## Pseudomonas aeruginosa PA5301 (Probable transcriptional regulator)

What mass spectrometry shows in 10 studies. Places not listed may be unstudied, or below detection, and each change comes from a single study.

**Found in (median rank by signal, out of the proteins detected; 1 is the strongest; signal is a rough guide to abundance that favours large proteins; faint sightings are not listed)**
cultured cells (Pseudomonas aeruginosa with Pseudomonas phage WCHPA-P1) | rank 710 of 3400 (1 study)
cultured cells (Pseudomonas aeruginosa with Pseudomonas phage phiKZ) | rank 1100 of 3000 (2 studies, 860 to 1300)
cultured cells | rank 1200 of 3100 (8 studies, middle half 1000 to 1300)
intracellular in epithelial cells (Pseudomonas aeruginosa with Homo sapiens) | rank 2000 of 4200 (1 study)